Title: Tmem30b Cell cycle control protein 50B in Mus musculus

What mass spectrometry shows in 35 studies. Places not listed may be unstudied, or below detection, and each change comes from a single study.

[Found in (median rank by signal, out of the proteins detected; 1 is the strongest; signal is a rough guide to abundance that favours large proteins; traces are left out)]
• small intestine epithelium  rank 1100 of 4200 (2 studies, 730 to 1400)
• intestinal epithelial cells  rank 1400 of 7300 (1 study)
• intestinal crypt (Paneth cell-enriched)  rank 540 of 1000 (1 study)
• proximal colon  rank 1400 of 5900 (1 study)
• distal colon  rank 1500 of 6000 (1 study)
• ileum  rank 1600 of 6100 (1 study)
• stomach  rank 2200 of 7700 (1 study)
• gastric epithelial cells  rank 1700 of 4400 (1 study)
• intestine  rank 2400 of 7600 (3 studies, 1700 to 4100)
• jejunum  rank 2000 of 5400 (3 studies, 900 to 2600)
• colon epithelium (Mus musculus with Citrobacter rodentium)  rank 2300 of 6300 (1 study)
• colon  rank 2900 of 8200 (4 studies, 1700 to 3800)
• small intestine  rank 2600 of 6900 (1 study)
• intestinal organoids  rank 2200 of 4600 (3 studies, 1500 to 2800)
• colon epithelial cells  rank 2500 of 5800 (4 studies, 1300 to 4200)
• pancreatic islets  rank 3400 of 8400 (3 studies, 2900 to 3900)
• pancreas  rank 3600 of 7400 (2 studies, 3600 to 3700)
• cecum  rank 2800 of 4200 (1 study)
• large intestine  rank 3900 of 7300 (1 study)
• embryonic fibroblasts  rank 4000 of 6400 (1 study)
• liver  rank 4900 of 8600 (4 studies, 810 to 5100)

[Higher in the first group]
• 24 h 2D culture of primary hepatocytes vs whole liver, in primary hepatocytes isolated from liver of adult male C57BL/6NTac mice and 2D-cultured vs liver of adult male C57BL/6NTac mice: 5.2× (n=8)

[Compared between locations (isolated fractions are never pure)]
• epithelial cell-enriched fraction vs whole jejunum tissue, in Mus musculus: 1.6× higher (n=9)